== CDPK2, Calcium-dependent protein kinase 2, Plasmodium falciparum ==

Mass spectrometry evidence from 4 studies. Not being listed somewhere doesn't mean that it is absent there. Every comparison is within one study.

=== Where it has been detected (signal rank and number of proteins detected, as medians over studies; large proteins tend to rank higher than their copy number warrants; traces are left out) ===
- asexual blood stage (Plasmodium falciparum with Homo sapiens)	rank 2900 of 5900 (1 study)
- cultured cells	rank 2400 of 3900 (2 studies, 2100 to 2700)
- gametocytes	rank 3000 of 4300 (1 study)

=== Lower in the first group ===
- GID1 knockout vs wild type [Plasmodium falciparum parasites in cultured human red blood cells, whole cell lysate]: 1.6x (n=5)
- GID2 knockout vs wild type [Plasmodium falciparum parasites in cultured human red blood cells, whole cell lysate]: 2.3x (n=5)

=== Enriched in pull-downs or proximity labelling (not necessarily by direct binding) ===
- PhIL1-BirA-GFP with biotin vs wild-type 3D7 with biotin [streptavidin pull-downs from Plasmodium falciparum PfPhIL1-BirA-GFP blood-stage parasites vs streptavidin pull-downs from Plasmodium falciparum 3D7 blood-stage parasites]: 5.4x (n=2)